CRIM1 Cysteine-rich motor neuron 1 protein in Homo sapiens [Q9NZV1] (entries 1 to 153 of 307)

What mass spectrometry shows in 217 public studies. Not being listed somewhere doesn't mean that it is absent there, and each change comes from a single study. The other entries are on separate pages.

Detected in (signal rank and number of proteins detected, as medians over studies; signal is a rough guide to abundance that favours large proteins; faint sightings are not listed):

- IMR-90 cells: no. 360 of 7500 (1 study)
- foreskin fibroblasts: no. 930 of 7200 (1 study)
- ARPE-19 cells: no. 1100 of 8300 (1 study)
- valve interstitial cells: no. 1300 of 7600 (1 study)
- retinal pigment epithelium: no. 1600 of 7100 (1 study)
- fibroblasts (Homo sapiens with Murine respirovirus): no. 1600 of 7300 (1 study)
- MRC-5 cells: no. 1500 of 5900 (1 study)
- kidney tubular epithelial cells: no. 2000 of 9200 (1 study)
- MRC-5 cells (Homo sapiens with Simian adenovirus Y25 with Severe acute respiratory syndrome coronavirus 2): no. 1600 of 5900 (1 study)
- temporal lobe: no. 1300 of 3800 (1 study)
- endothelial colony forming cells: no. 2000 of 8300 (1 study)
- ECRF24 cells: no. 1300 of 3300 (1 study)
- BLM cells: no. 1900 of 7700 (1 study)
- urine: no. 970 of 1700 (4 studies, 310 to 1300)
- HFFF-TERT fibroblasts (Homo sapiens with Vaccinia virus): no. 1900 of 6900 (2 studies, 1200 to 2600)
- femoral artery: no. 1400 of 3600 (1 study)
- hTERT RPE-1 cells: no. 2100 of 7800 (2 studies, 1600 to 2700)
- fibroblasts: no. 2000 of 6800 (5 studies, 970 to 3000)
- BJ-5ta cells: no. 2000 of 6400 (1 study)
- bone marrow mesenchymal stem cells: no. 1000 of 1700 (1 study)
- HFFF2 cells: no. 2100 of 6700 (1 study)
- 1BR3-hTERT cells: no. 2200 of 7400 (1 study)
- ACHN cells: no. 1500 of 3400 (1 study)
- H226 cells: no. 1500 of 3100 (1 study)
- blood outgrowth endothelial cells: no. 2500 of 8300 (1 study)
- cerebellum: no. 1800 of 3900 (1 study)
- 1321N1 cells: no. 3000 of 11000 (1 study)
- HFFF-TERT fibroblasts: no. 2400 of 6900 (2 studies, 2100 to 2800)
- MelJuSo cells: no. 2500 of 6700 (1 study)
- A549-hACE2 cells (Homo sapiens with Severe acute respiratory syndrome coronavirus 2): no. 2500 of 6700 (1 study)
- hepatic stellate cells: no. 2500 of 6400 (1 study)
- endothelial cells: no. 2000 of 4300 (1 study)
- A549-hACE2 cells: no. 2600 of 6700 (1 study)
- cardiac endothelial cells: no. 2900 of 8400 (1 study)
- A-498 cells: no. 2300 of 5300 (2 studies, 1200 to 3400)
- MDA-MB-231 cells: no. 2600 of 6400 (11 studies, middle half 1800 to 3500)
- coronary artery endothelial cells: no. 2100 of 3900 (2 studies, 1700 to 2500)
- U251 cells: no. 2200 of 4500 (2 studies, 1200 to 3200)
- aortic endothelial cells: no. 2700 of 6100 (2 studies, 1800 to 3500)
- HFF-1 cells (Homo sapiens with Monkeypox virus): no. 1900 of 3000 (1 study)
- CHME3 cells: no. 2200 of 3800 (1 study)
- occipital artery: no. 2300 of 4200 (1 study)
- liver endothelial cells: no. 3200 of 8400 (1 study)
- HFF-1 cells: no. 2000 of 3100 (1 study)
- lung microvascular endothelial cells: no. 2400 of 4600 (1 study)
- skin fibroblasts: no. 2700 of 5700 (3 studies, 2100 to 2900)
- NCI-H2030 cells: no. 3200 of 7900 (1 study)
- mesangial cells: no. 3000 of 6800 (1 study)
- HT-1080 cells: no. 3400 of 8500 (2 studies, 2900 to 3900)
- A549-ACE2 cells (Homo sapiens with Severe acute respiratory syndrome-related coronavirus): no. 2800 of 5700 (1 study)
- OVCAR-8 cells: no. 3100 of 6600 (1 study)
- HFFF-TERT fibroblasts (Homo sapiens with Human betaherpesvirus 5): no. 3000 of 6200 (1 study)
- proximal tubular epithelial cells: no. 3100 of 6400 (1 study)
- LPS141 cells: no. 3500 of 8200 (1 study)
- A549-ACE2 cells: no. 2900 of 5700 (1 study)
- SK-MEL-147 cells: no. 3600 of 8000 (1 study)
- ovarian clear cell carcinoma cells: no. 3100 of 6100 (1 study)
- A549-ACE2 cells (Homo sapiens with Severe acute respiratory syndrome coronavirus 2): no. 3000 of 5700 (1 study)
- cholangiocytes: no. 3500 of 7500 (1 study)
- Hs 578T cells: no. 3100 of 5800 (1 study)
- BT40 cells: no. 2900 of 4600 (1 study)
- Huh7 cells: no. 4000 of 9100 (2 studies, 3900 to 4100)
- temporal artery: no. 2700 of 4200 (1 study)
- mesenchymal stem cells: no. 3400 of 6300 (1 study)
- brain microvascular endothelial cells: no. 3100 of 5300 (3 studies, 2200 to 4800)
- NCI-H1568 cells: no. 3600 of 7200 (1 study)
- coronary artery smooth muscle cells: no. 2700 of 4000 (1 study)
- dermal fibroblasts: no. 3400 of 6200 (2 studies, 2800 to 4000)
- RCC4 cells: no. 3500 of 6300 (1 study)
- A375 cells: no. 3900 of 7500 (2 studies, 2200 to 5600)
- HUVEC-CS cells: no. 3400 of 5900 (1 study)
- iPSC-derived retinal pigment epithelium: no. 3900 of 7600 (1 study)
- kidney endothelial cells: no. 4200 of 8500 (1 study)
- A549 cells: no. 3800 of 6900 (8 studies, middle half 3500 to 4900)
- lung endothelial cells: no. 4200 of 8500 (1 study)
- MFM223 and MDA-MB-231 cells: no. 3800 of 6900 (1 study)
- brain endothelial cells: no. 4200 of 8500 (1 study)
- EA.hy926 cells: no. 4100 of 7900 (2 studies, 4100 to 4200)
- astrocytes (Homo sapiens with Human immunodeficiency virus 1 with Severe acute respiratory syndrome coronavirus 2): no. 3500 of 5600 (1 study)
- NCI-H1975 cells: no. 4200 of 7900 (1 study)
- BT-549 cells: no. 4000 of 7500 (1 study)
- LM2 cells: no. 4000 of 7400 (1 study)
- A549 cells (Homo sapiens with Simian adenovirus Y25 with Severe acute respiratory syndrome coronavirus 2): no. 3800 of 6400 (1 study)
- HUVEC: no. 3800 of 6500 (5 studies, 1700 to 6200)
- SW1990 cells: no. 4000 of 7000 (1 study)
- iPSC-derived endothelial cells: no. 3900 of 6700 (1 study)
- urothelial cells: no. 4200 of 7500 (1 study)
- MCF7 cells: no. 3700 of 6000 (2 studies, 1800 to 5700)
- renal proximal tubular epithelial cells: no. 4200 of 7500 (1 study)
- renal proximal tubular epithelial cells (Homo sapiens with BK polyomavirus): no. 4200 of 7500 (1 study)
- astrocytes (Homo sapiens with Severe acute respiratory syndrome coronavirus 2): no. 3700 of 5600 (1 study)
- luminal progenitor cells: no. 3800 of 5800 (1 study)
- HFFF-TERT fibroblasts (Homo sapiens with human cytomegalovirus): no. 3800 of 5800 (1 study)
- MIA PaCa-2 cells: no. 3900 of 6000 (2 studies, 3400 to 4300)
- urothelial cells (Homo sapiens with BK polyomavirus): no. 4400 of 7500 (1 study)
- PANC-1 cells: no. 4500 of 7800 (3 studies, 2900 to 5000)
- placenta barrier model: no. 4200 of 7000 (1 study)
- N/TERT-1 keratinocytes: no. 4200 of 6900 (1 study)
- astrocytes: no. 3800 of 5600 (1 study)
- Panc 10.05 cells: no. 3800 of 5500 (1 study)
- dermal microvascular endothelial cells: no. 4200 of 6500 (1 study)
- melanoma cells: no. 4500 of 7400 (1 study)
- umbilical vein endothelial cells: no. 4100 of 6000 (2 studies, 3500 to 4700)
- HFFF2 cells (Homo sapiens with Human betaherpesvirus 5): no. 4400 of 6800 (1 study)
- embryoid bodies: no. 5100 of 9000 (1 study)
- SNU-C5 cells: no. 4800 of 8000 (1 study)
- SNU-C5 cells (Homo sapiens with Escherichia coli): no. 5200 of 9100 (1 study)
- Ewing sarcoma cells: no. 4700 of 7300 (1 study)
- K029A cells: no. 4300 of 6300 (1 study)
- HepG2 cells: no. 4800 of 7700 (2 studies, 4600 to 5100)
- iPSC-derived astrocytes (Homo sapiens with JC polyomavirus): no. 4900 of 7600 (1 study)
- induced neurons: no. 5000 of 7600 (1 study)
- SK-MEL-2 cells: no. 5200 of 8000 (1 study)
- SU.86.86 cells: no. 5300 of 7900 (1 study)
- PC-3 cells: no. 5600 of 9000 (1 study)
- OVCAR-3 cells: no. 5100 of 7300 (1 study)
- RKO cells: no. 5100 of 7300 (1 study)
- embryonic stem cells: no. 5700 of 9000 (1 study)
- HEK293 cells: no. 6100 of 9900 (2 studies, 5800 to 6400)
- SK-MEL-28 cells: no. 6700 of 11000 (1 study)
- LS180 cells: no. 6800 of 11000 (1 study)
- MDA-MB-468 cells: no. 6900 of 11000 (1 study)
- HCT116 cells: no. 7000 of 11000 (1 study)

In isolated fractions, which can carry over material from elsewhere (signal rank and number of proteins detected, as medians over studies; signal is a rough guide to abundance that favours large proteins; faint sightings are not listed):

- MDA-MB-231 cells, culture medium: no. 96 of 2800 (2 studies, 58 to 130)
- SW1573 cells, culture medium: no. 57 of 970 (1 study)
- IMR-90 cells, insoluble fraction: no. 200 of 7300 (1 study)
- HUVEC, culture medium: no. 160 of 3100 (1 study)
- PANC-1 cells, culture medium: no. 150 of 2200 (2 studies, 110 to 200)
- RKO cells, culture medium: no. 160 of 2200 (1 study)
- fibroblasts, culture medium: no. 110 of 970 (2 studies, 50 to 170)
- keratinocytes, culture medium: no. 150 of 1600 (1 study)
- MDA-MB-468 cells, culture medium: no. 200 of 2400 (1 study)
- MIA PaCa-2 cells, culture medium: no. 240 of 2600 (1 study)
- MRC-5 cells, membranes: no. 260 of 2800 (1 study)
- HNSCC cell lines, culture medium: no. 280 of 3000 (1 study)
- myoblasts, membranes: no. 280 of 3000 (1 study)
- HFFF-TERT fibroblasts, cell surface: no. 220 of 1900 (2 studies, 100 to 340)
- stem cells from human exfoliated deciduous teeth, culture medium: no. 270 of 2100 (1 study)
- lung cancer cell lines, culture medium: no. 390 of 4100 (1 study)
- HS-5 cells, culture medium: no. 280 of 1900 (1 study)
- A549 cells, culture medium: no. 270 of 1400 (3 studies, 51 to 500)
- colorectal cancer cell lines, culture medium: no. 470 of 4100 (1 study)
- fibroblasts, organelles: no. 620 of 6700 (1 study)
- A431 cells, culture medium: no. 260 of 1100 (1 study)
- fibroblasts, organelles (Homo sapiens with Murine respirovirus): no. 640 of 6700 (1 study)
- bone marrow mesenchymal stem cells, culture medium: no. 240 of 870 (1 study)
- H1703 cells, culture medium: no. 280 of 1100 (1 study)
- dental pulp stem cells, culture medium: no. 400 of 2300 (1 study)
- cancer-associated fibroblasts, culture medium: no. 540 of 4100 (1 study)
- bone marrow mesenchymal stromal cells, culture medium: no. 370 of 1900 (1 study)
- AsPC-1 cells, culture medium: no. 310 of 1300 (1 study)
- colorectal cancer organoids, culture medium: no. 560 of 3700 (1 study)
- IMR-90 cells, soluble fraction: no. 780 of 7100 (1 study)